**CELE_F09F7.4 3-hydroxyisobutyryl-CoA hydrolase, mitochondrial in Caenorhabditis elegans**

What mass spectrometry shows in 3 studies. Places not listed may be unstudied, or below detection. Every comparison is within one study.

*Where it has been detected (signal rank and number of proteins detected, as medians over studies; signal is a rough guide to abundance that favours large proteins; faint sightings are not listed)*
* larva | #790 of 3300 (1 study)
* whole body | #910 of 3500 (2 studies, 63 to 1800)
* dauer larva | #1200 of 3100 (1 study)

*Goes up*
* L3 larvae (exiting dauer) vs dauer larvae [whole daf-2(e1370) mutant Caenorhabditis elegans larvae]: 2.3-fold (n=3)

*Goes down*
* tif-1A RNAi vs control RNAi at adult day 12 [whole adult Caenorhabditis elegans worms fed E. coli HT115]: 1.8-fold (n=5)
* Pseudomonas aeruginosa PA14 infection vs E. coli OP50 in wild-type worms [whole adult Caenorhabditis elegans wild-type N2 worms]: 2-fold (n=5)
* Pseudomonas aeruginosa PA14 infection vs E. coli OP50 in npr-8 mutant worms [whole adult Caenorhabditis elegans npr-8 mutant worms]: 2.7-fold (n=5)